**Tnks2 Poly [ADP-ribose] polymerase tankyrase-2 in Mus musculus**

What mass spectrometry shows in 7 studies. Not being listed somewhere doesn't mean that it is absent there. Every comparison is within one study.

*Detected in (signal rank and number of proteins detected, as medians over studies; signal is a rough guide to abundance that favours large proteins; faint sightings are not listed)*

J774A.1 cells: rank 240 of 430 (1 study)
J774A.1 cells (Mus musculus with Mycobacterium smegmatis): rank 260 of 430 (1 study)
neural stem cells: rank 2100 of 3100 (1 study)
cerebral cortex: rank 4300 of 8600 (1 study)
liver: rank 5000 of 7400 (1 study)

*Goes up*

CD8+ T cells from wild-type mice | CD3/CD28 stimulation for 48 h vs not stimulated, Foxk1 knockout | 1.7x (n=4)
46C mouse embryonic stem cells | 2i + LIF medium vs serum + LIF medium | 2.1x (n=2)

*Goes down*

livers of adult female mice after 24 h fasting | hepatocyte Tsc1 knockout with RagA GTP vs wild type | 1.7x (n=4)